Homo sapiens NTPCR, Cancer-related nucleoside-triphosphatase [Q9BSD7] (entries 1 to 264 of 794)

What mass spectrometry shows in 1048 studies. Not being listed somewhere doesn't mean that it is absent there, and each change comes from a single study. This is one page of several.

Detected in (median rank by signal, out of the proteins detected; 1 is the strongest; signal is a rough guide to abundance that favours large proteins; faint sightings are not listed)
• telencephalic organoids: no. 620 of 5900 (1 study)
• jejunal enteroids: no. 710 of 6700 (1 study)
• mammary xenograft tumor (Homo sapiens with Mus musculus): no. 790 of 8100 (1 study)
• myotubes: no. 630 of 4800 (1 study)
• mobilized peripheral blood CD34+ cells: no. 910 of 8300 (1 study)
• hESC-derived organoids: no. 860 of 7200 (1 study)
• VL-17A cells: no. 860 of 6100 (1 study)
• HEK293A cells: no. 760 of 4400 (1 study)
• intestine: no. 610 of 2600 (1 study)
• pelvis bone marrow: no. 890 of 5500 (1 study)
• leukemic stem/progenitor cells: no. 1100 of 7800 (1 study)
• SNU-423 cells: no. 990 of 6600 (1 study)
• H460 cells: no. 1000 of 6500 (1 study)
• MD55A3 cells: no. 1100 of 7700 (1 study)
• prostate tumor orthograft (Homo sapiens with Mus musculus): no. 680 of 3000 (1 study)
• 2-cell embryo: no. 1000 of 6100 (1 study)
• vertebra bone marrow: no. 960 of 5400 (1 study)
• iPSC-derived midbrain progenitor cells: no. 1100 of 6700 (1 study)
• OVCAR-3 cells: no. 1100 of 7300 (3 studies, 730 to 2200)
• HMy2.C1R cells: no. 1200 of 7700 (1 study)
• medulloblastoma tumor: no. 1200 of 8300 (1 study)
• germinal vesicle oocytes: no. 1000 of 6000 (1 study)
• JHOC-5 cells: no. 1100 of 6900 (2 studies, 1000 to 1200)
• blastocyst: no. 1000 of 5800 (1 study)
• medulloblastoma: no. 1200 of 7700 (2 studies, 1200 to 1300)
• NT2 cells: no. 1100 of 6100 (2 studies, 880 to 1300)
• HEK293T cells (Homo sapiens with Human immunodeficiency virus 1): no. 420 of 890 (1 study)
• trophectoderm-like cells: no. 1300 of 8600 (1 study)
• motor cortex: no. 790 of 3000 (1 study)
• low-grade serous ovarian carcinoma cell lines: no. 1100 of 5500 (1 study)
• jejunal mucosa: no. 1200 of 6400 (1 study)
• SK-N-BE(2)-C cells: no. 1000 of 4700 (1 study)
• T-ALL cells: no. 1300 of 7500 (1 study)
• HEK293T cells: no. 1100 of 5400 (43 studies, middle half 840 to 1300)
• EA.hy926 cells: no. 1300 of 7900 (2 studies, 990 to 1600)
• lung adenocarcinoma cells: no. 1300 of 7100 (2 studies, 1200 to 1300)
• QBI-293 cells: no. 1300 of 7000 (1 study)
• prostate cancer organoids: no. 1300 of 7100 (1 study)
• prostate cancer cells: no. 1200 of 5500 (2 studies, 950 to 1400)
• TT cells: no. 1400 of 8100 (1 study)
• differentiated neurons: no. 890 of 3200 (1 study)
• Hep3B2.1-7 cells: no. 1300 of 6600 (1 study)
• HEK293T cells (Homo sapiens with Severe acute respiratory syndrome coronavirus 2): no. 1100 of 5200 (1 study)
• AGS cells: no. 1200 of 5300 (3 studies, 1100 to 1900)
• neural stem cells: no. 1500 of 8400 (2 studies, 1300 to 1600)
• induced pluripotent stem cells: no. 1400 of 7200 (19 studies, middle half 1200 to 1800)
• Flp-In 293 cells: no. 1400 of 7700 (1 study)
• SK-N-BE(2) cells: no. 1300 of 6600 (2 studies, 1300 to 1400)
• 293T cells (Homo sapiens with Severe acute respiratory syndrome coronavirus 2): no. 1400 of 7600 (1 study)
• SK-N-BE(2) cells (Homo sapiens with Human alphaherpesvirus 3): no. 1300 of 5600 (1 study)
• NT2-D1 cells: no. 1200 of 4800 (1 study)
• HL-60 cells: no. 1100 of 4600 (6 studies, 630 to 2500)
• Flp-In T-REx 293 cells: no. 1500 of 8300 (1 study)
• glioma stem cells: no. 1400 of 7000 (3 studies, 1400 to 4400)
• CD34+ hematopoietic stem/progenitor cells: no. 1400 of 7000 (1 study)
• Jurkat cells: no. 1300 of 5600 (19 studies, middle half 990 to 1600)
• LNCaP cells: no. 1200 of 5000 (8 studies, middle half 1000 to 1300)
• tumor: no. 1400 of 6200 (1 study)
• neural progenitor cells: no. 1400 of 6500 (4 studies, 1100 to 2200)
• NIH:OVCAR-3 cells: no. 1300 of 4900 (1 study)
• adrenal gland: no. 1500 of 6900 (2 studies, 1400 to 1600)
• lymphoma cell lines: no. 1700 of 9100 (1 study)
• ChiPS4 cells: no. 1100 of 3900 (1 study)
• small airway: no. 920 of 2600 (1 study)
• RPMI-8226 cells: no. 1300 of 4900 (3 studies, 1100 to 2000)
• 1321N1 cells: no. 1900 of 11000 (1 study)
• U-87 MG cells: no. 1600 of 7400 (3 studies, 1600 to 2000)
• T-REx-293 cells: no. 1500 of 7100 (2 studies, 1500 to 1600)
• differentiated neural progenitor cells: no. 1400 of 5900 (1 study)
• MCF10A cells: no. 1200 of 4500 (10 studies, middle half 1100 to 1700)
• HEK293 Flp-In cells: no. 1700 of 8400 (1 study)
• LUHMES cells: no. 1300 of 4700 (2 studies, 900 to 1700)
• A549 cells (Homo sapiens with Influenza A virus): no. 1600 of 7100 (4 studies, 830 to 2100)
• double-positive cells: no. 1400 of 5800 (1 study)
• OCI-AML2 cells: no. 1400 of 5200 (2 studies, 1300 to 1500)
• OE19 cells: no. 1100 of 3200 (1 study)
• pancreatic neuroendocrine neoplasm: no. 1600 of 7000 (1 study)
• HEK293 cells: no. 1500 of 5900 (48 studies, middle half 1200 to 1900)
• iPSC-derived cardiomyocytes: no. 1500 of 6000 (7 studies, 1000 to 3500)
• stem cell-derived islets: no. 1300 of 4700 (1 study)
• anterior lens capsule: no. 1500 of 5500 (1 study)
• SW1463 cells: no. 1800 of 8600 (1 study)
• Ewing sarcoma xenograft tumors (Homo sapiens with Mus musculus): no. 1500 of 5600 (1 study)
• epidermis of skin equivalent: no. 1200 of 3700 (1 study)
• JeKo-1 cells: no. 1500 of 5500 (1 study)
• brain: no. 1500 of 5700 (2 studies, 650 to 2400)
• BE(2)-C cells: no. 1500 of 5400 (2 studies, 1400 to 1600)
• substantia nigra: no. 1400 of 5000 (2 studies, 1300 to 1600)
• jejunal enterocytes: no. 1600 of 6200 (1 study)
• Huh7 xenograft tumor (Homo sapiens with Mus musculus): no. 1400 of 4400 (1 study)
• cerebral organoids: no. 1600 of 6100 (7 studies, 750 to 2700)
• RT-112 cells: no. 1000 of 2600 (2 studies, 1000 to 1100)
• gingival fibroblasts (Homo sapiens with Human alphaherpesvirus 1): no. 1500 of 5200 (1 study)
• naive T cells: no. 1500 of 5400 (1 study)
• MAST109 cells: no. 1900 of 8700 (1 study)
• brain organoids (Homo sapiens with Oropouche virus): no. 1500 of 5200 (1 study)
• ML-2 cells: no. 1600 of 5800 (1 study)
• pancreas: no. 1500 of 5400 (4 studies, 1100 to 2100)
• HD-MB03 cells: no. 1400 of 4300 (2 studies, 880 to 1900)
• embryonic stem cells: no. 1800 of 7100 (6 studies, 1000 to 2300)
• Merkel cell carcinoma xenograft tumor (Homo sapiens with Mus musculus): no. 2200 of 11000 (1 study)
• SF188 cells: no. 1100 of 2800 (1 study)
• NCI-H292 cells: no. 1600 of 6000 (1 study)
• A549 cells: no. 1700 of 6300 (28 studies, middle half 1300 to 2100)
• CD8+ T cells: no. 1100 of 2600 (1 study)
• SIG-M5 cells: no. 1600 of 5800 (1 study)
• KG-1 cells: no. 1600 of 6000 (1 study)
• ABC-1 cells: no. 1200 of 3300 (1 study)
• SNU-C5 cells (Homo sapiens with Escherichia coli): no. 2000 of 9100 (1 study)
• MV4-11 cells: no. 1700 of 6700 (5 studies, 1100 to 2400)
• occipital artery: no. 1400 of 4200 (1 study)
• KCNR cells: no. 2000 of 8700 (1 study)
• coronary artery endothelial cells: no. 1500 of 4700 (3 studies, 1300 to 2400)
• NCI-H660 cells: no. 2100 of 9500 (1 study)
• 293T cells: no. 1600 of 5400 (2 studies, 1400 to 1700)
• rectal cancer: no. 1400 of 4000 (1 study)
• OVSAHO cells: no. 1500 of 5000 (1 study)
• OCI-AML5 cells: no. 1700 of 5900 (1 study)
• HT-29 cells: no. 1900 of 7500 (5 studies, 1700 to 3900)
• iPSC-derived astrocytes: no. 1800 of 6800 (4 studies, 1200 to 2400)
• AML cells: no. 1700 of 5800 (4 studies, 840 to 3100)
• cardiac microtissue: no. 1300 of 3300 (1 study)
• MO3.13 cells: no. 1000 of 2200 (2 studies, 800 to 1300)
• LS180 cells: no. 2300 of 11000 (1 study)
• A549 cells (Homo sapiens with Simian adenovirus Y25 with Severe acute respiratory syndrome coronavirus 2): no. 1800 of 6400 (1 study)
• intrahepatic cholangiocarcinoma cell lines: no. 1100 of 2700 (1 study)
• H9 embryonic stem cells: no. 1500 of 4600 (1 study)
• KM12C cells: no. 1800 of 6800 (1 study)
• SNU-C5 cells: no. 2000 of 8000 (1 study)
• WM239A cells: no. 1900 of 7200 (1 study)
• T47D cells: no. 1400 of 4300 (8 studies, middle half 1300 to 2000)
• neurons: no. 1700 of 5800 (1 study)
• melanoma tumor: no. 1200 of 2700 (1 study)
• GSC456 glioblastoma stem cells: no. 1900 of 7000 (1 study)
• AML blasts: no. 1700 of 5800 (2 studies, 1000 to 2400)
• brainstem organoids: no. 1200 of 3000 (1 study)
• iPSC-derived neurons: no. 1900 of 6800 (6 studies, 630 to 2700)
• HCC1937 cells: no. 1400 of 4100 (1 study)
• SH-SY5Y cells: no. 2000 of 7500 (12 studies, middle half 1600 to 2500)
• 786-O cells: no. 920 of 1600 (1 study)
• UMRC-2 cells: no. 1100 of 2400 (1 study)
• microglia: no. 1900 of 7200 (1 study)
• SU-DIPGXIII cells: no. 1200 of 2600 (1 study)
• SK-MEL-2 cells: no. 1900 of 6600 (1 study)
• 22Rv1 cells: no. 1600 of 5100 (9 studies, middle half 1100 to 2400)
• OV81.2 cells: no. 2000 of 7200 (1 study)
• A2780 cells: no. 1800 of 6100 (4 studies, 630 to 2800)
• LPS141 cells: no. 1900 of 6600 (1 study)
• ovarian tumor: no. 2000 of 7300 (3 studies, 1700 to 2300)
• epithelium overlying fibroblastic foci: no. 1200 of 2500 (1 study)
• endothelial colony forming cells: no. 2100 of 8300 (1 study)
• breast tumor: no. 1500 of 4400 (6 studies, 960 to 2100)
• dermal microvascular endothelial cells: no. 1900 of 6700 (2 studies, 1800 to 2000)
• A375R cells: no. 1700 of 5600 (1 study)
• A549 cells (Homo sapiens with Severe acute respiratory syndrome coronavirus 2): no. 1500 of 4100 (4 studies, 1200 to 3200)
• iPSC-derived cardiac cells: no. 1900 of 6800 (1 study)
• colon goblet cells: no. 1900 of 6800 (1 study)
• melanoma: no. 2000 of 7300 (3 studies, 1100 to 3900)
• iPS cells: no. 1500 of 3800 (4 studies, 1200 to 1700)
• trigeminal ganglion: no. 1100 of 2300 (1 study)
• skin organoid epidermis: no. 2000 of 7100 (1 study)
• iris: no. 1200 of 2800 (1 study)
• iPSC-derived neuronal cells: no. 2100 of 7600 (1 study)
• iPSC-derived myoblasts: no. 1800 of 5700 (1 study)
• A549 cells (Homo sapiens with Influenza B virus): no. 1700 of 5300 (1 study)
• H1299 cells: no. 2000 of 7300 (3 studies, 1800 to 2700)
• chronic lymphocytic leukemia cells: no. 1500 of 3800 (3 studies, 1300 to 1700)
• Huh1 cells: no. 1800 of 5900 (2 studies, 1600 to 2100)
• retinal pigment epithelium: no. 2000 of 7100 (1 study)
• PC-3 cells: no. 1900 of 6400 (9 studies, middle half 1700 to 2300)
• PL-21 cells: no. 1800 of 5700 (1 study)
• olfactory neuroepithelial cells: no. 1300 of 2900 (1 study)
• K029A cells: no. 2000 of 6600 (1 study)
• MRC-5 cells: no. 1900 of 5900 (1 study)
• RS4;11 cells: no. 1900 of 5800 (1 study)
• AMO-1 cells: no. 1300 of 2600 (1 study)
• glioblastoma stem cells: no. 1400 of 3400 (1 study)
• LM3 cells: no. 1800 of 5300 (1 study)
• K562 cells: no. 1900 of 6000 (22 studies, middle half 1400 to 2800)
• skull bone marrow: no. 1600 of 4300 (1 study)
• neuroepithelial stem cells: no. 1400 of 3200 (1 study)
• MEG-01 cells: no. 2100 of 7300 (2 studies, 1500 to 2700)
• articular chondrocytes: no. 2100 of 7200 (1 study)
• peripheral blood leukocytes: no. 1600 of 4100 (1 study)
• cultured breast cell line: no. 2100 of 6900 (1 study)
• glioblastoma cells: no. 2000 of 6400 (5 studies, 1700 to 4200)
• skeletal muscle: no. 1400 of 3100 (8 studies, middle half 1200 to 1600)
• oocytes: no. 1100 of 1900 (1 study)
• peripheral blood mononuclear cells: no. 2000 of 6300 (3 studies, 1500 to 4300)
• lentoid bodies: no. 2300 of 8700 (1 study)
• EOL-1 cells: no. 1900 of 5900 (1 study)
• WaGa cells (Homo sapiens with Merkel cell polyomavirus): no. 1600 of 4200 (1 study)
• CD4+ T cells: no. 2200 of 7700 (3 studies, 1100 to 2600)
• DU145 cells: no. 2000 of 6200 (2 studies, 1800 to 2100)
• SUM159PT cells: no. 1900 of 5600 (4 studies, 1100 to 2400)
• NCI-H2030 cells: no. 1900 of 5600 (2 studies, 1300 to 2500)
• KM12SM cells: no. 2100 of 6700 (1 study)
• PLB-985 cells: no. 2000 of 5900 (1 study)
• iPSC-derived cardiomyocyte differentiation culture: no. 1700 of 4400 (1 study)
• HAP1 cells: no. 2200 of 7100 (11 studies, middle half 2000 to 2400)
• skin tumor: no. 2100 of 6500 (1 study)
• Caco-2 cells (Homo sapiens with Severe acute respiratory syndrome coronavirus 2): no. 1800 of 4900 (3 studies, 1800 to 2500)
• OCI-AML3 cells: no. 1700 of 4300 (3 studies, 1500 to 1800)
• UPMD2 cells: no. 1500 of 3200 (1 study)
• stem cell-derived cardiomyocyte aggregates: no. 1600 of 4000 (1 study)
• KG-1a cells: no. 2000 of 6000 (1 study)
• Huh7 cells (Homo sapiens with Severe acute respiratory syndrome coronavirus 2): no. 2000 of 5900 (2 studies, 1700 to 2300)
• ME-1 cells: no. 2000 of 5800 (1 study)
• craniopharyngioma: no. 1600 of 3600 (1 study)
• A549-ACE2 cells: no. 2000 of 5700 (3 studies, 1400 to 3600)
• cardiac organoids: no. 1900 of 5200 (2 studies, 1800 to 2000)
• colorectal adenoma: no. 1900 of 5200 (2 studies, 1800 to 2000)
• SD-1 cells: no. 2000 of 5700 (1 study)
• CHLA-266 cells: no. 1400 of 2700 (1 study)
• kidney tubules: no. 1900 of 5000 (1 study)
• HFF-1 cells: no. 2000 of 5400 (3 studies, 1700 to 2900)
• AC16 cells: no. 2100 of 6500 (2 studies, 1900 to 2400)
• Burkitt lymphoma tumor: no. 1900 of 4900 (1 study)
• induced neurons: no. 2000 of 5900 (5 studies, 1600 to 3300)
• MRC-5 cells (Homo sapiens with Simian adenovirus Y25 with Severe acute respiratory syndrome coronavirus 2): no. 2100 of 5900 (1 study)
• paraganglioma: no. 1600 of 3500 (1 study)
• kidney: no. 1700 of 3900 (5 studies, 1100 to 3100)
• neuroblastoma cells: no. 1400 of 2700 (2 studies, 1000 to 1700)
• conventional CD4+ T cells: no. 1500 of 3000 (1 study)
• Mast97 cells: no. 2500 of 8700 (1 study)
• LNCaP-abl cells: no. 1200 of 1900 (1 study)
• LGG275 astrocytoma cells: no. 2000 of 5300 (1 study)
• ACHN cells: no. 1600 of 3400 (1 study)
• Calu-3 cells: no. 2300 of 7400 (2 studies, 2100 to 2600)
• H4 cells: no. 1900 of 5100 (1 study)
• MFM223 and MDA-MB-231 cells: no. 2300 of 6900 (1 study)
• SW1710 cells: no. 1400 of 2500 (1 study)
• MEL202 R625G-DEG cells: no. 2400 of 7900 (1 study)
• MM.1S cells: no. 2000 of 5600 (8 studies, middle half 1900 to 2400)
• A-498 cells: no. 2000 of 5300 (2 studies, 1500 to 2400)
• iPSC-derived macrophages: no. 2000 of 5300 (3 studies, 1800 to 2000)
• LS174T cells: no. 1900 of 4700 (2 studies, 1800 to 1900)
• neural stem cell spheroids: no. 1400 of 2600 (1 study)
• sensorimotor cortex: no. 1600 of 3200 (1 study)
• soleus muscle: no. 1600 of 3600 (1 study)
• Calu-3 cells (Homo sapiens with Severe acute respiratory syndrome coronavirus 2): no. 2400 of 7400 (4 studies, 1900 to 5100)
• UT-7 cells: no. 2100 of 5900 (1 study)
• left ventricle myocardium: no. 1500 of 2800 (1 study)
• astrocytes (Homo sapiens with Human immunodeficiency virus 1 with Severe acute respiratory syndrome coronavirus 2): no. 2100 of 5600 (1 study)
• 2102Ep cells: no. 1600 of 3200 (1 study)
• SK-MEL-28 cells: no. 2900 of 11000 (1 study)
• OECM-1 cells: no. 2300 of 6700 (1 study)
• head and neck squamous cell carcinoma tumor: no. 2700 of 9200 (1 study)
• NCH82 cells: no. 1400 of 2600 (1 study)
• A549-ACE2 cells (Homo sapiens with Severe acute respiratory syndrome coronavirus 2): no. 2100 of 5700 (3 studies, 1300 to 3500)
• PeTa cells: no. 1700 of 3700 (1 study)
• HaCaT cells: no. 2300 of 7100 (4 studies, 1600 to 3800)
• PNT1A cells: no. 2000 of 5300 (1 study)
• ReN-derived astrocytes: no. 1400 of 2300 (1 study)
• MIA PaCa-2 cells: no. 2100 of 5700 (8 studies, middle half 1800 to 2400)
• A549-ACE2 cells (Homo sapiens with Severe acute respiratory syndrome-related coronavirus): no. 2100 of 5700 (1 study)
• intestinal epithelial cell monolayers: no. 2100 of 5500 (1 study)
• Huh7 cells: no. 2400 of 7300 (10 studies, middle half 2100 to 2900)
• CD3+ T cells: no. 1600 of 3100 (1 study)
• mesangial cells: no. 2300 of 6800 (1 study)
• U2OS cells: no. 2100 of 5400 (17 studies, middle half 1800 to 2500)
• valve interstitial cells: no. 2500 of 7600 (1 study)
• astrocytes (Homo sapiens with Severe acute respiratory syndrome coronavirus 2): no. 2100 of 5600 (1 study)
• RCC4 cells: no. 2300 of 6300 (1 study)